== Mus musculus Serine/threonine-protein phosphatase 2A 55 kDa regulatory subunit B beta isoform (Ppp2r2b) [Q6ZWR4] ==

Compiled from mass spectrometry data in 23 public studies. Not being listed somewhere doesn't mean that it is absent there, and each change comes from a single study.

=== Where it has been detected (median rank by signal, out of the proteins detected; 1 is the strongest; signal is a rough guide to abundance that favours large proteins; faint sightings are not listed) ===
  striatum — #2300 of 7200 (2 studies, 1100 to 3500)
  Th17 cells — #1600 of 3100 (1 study)
  embryonic cerebral cortex — #2900 of 6200 (2 studies, 2500 to 3400)
  NIH-3T3 cells — #3200 of 5700 (1 study)
  hippocampus — #3600 of 6900 (4 studies, 3300 to 5000)
  retina — #3700 of 6500 (2 studies, 3000 to 4500)
  MIN6 cells — #4300 of 8300 (1 study)
  primary neurons — #4600 of 9200 (1 study)
  cerebral cortex — #4100 of 7100 (4 studies, 2700 to 5200)
  brain — #5100 of 7800 (5 studies, 5000 to 6200)

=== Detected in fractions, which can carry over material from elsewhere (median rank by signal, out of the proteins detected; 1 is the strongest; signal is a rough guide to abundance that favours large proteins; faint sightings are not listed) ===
  striatum, synaptosomes — #1200 of 7800 (1 study)

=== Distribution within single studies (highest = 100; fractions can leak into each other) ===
  fractions of neural stem cells: cytosol 100, whole 59, nucleus 45

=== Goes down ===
  CYLD-deficient vs wild-type, day 4 of reprogramming — mouse embryonic fibroblasts and early iPSC colonies during reprogramming with Yamanaka factors — 3.7× (n=3)

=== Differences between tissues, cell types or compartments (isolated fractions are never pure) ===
  cerebellum vs frontal cortex — Mus musculus — 1.9× lower (n=8)
  lung vs liver — Mus musculus membranes — 6.3× lower (n=3)
  nucleus vs cytosol — mouse neural stem cells — 2.2× lower (n=4)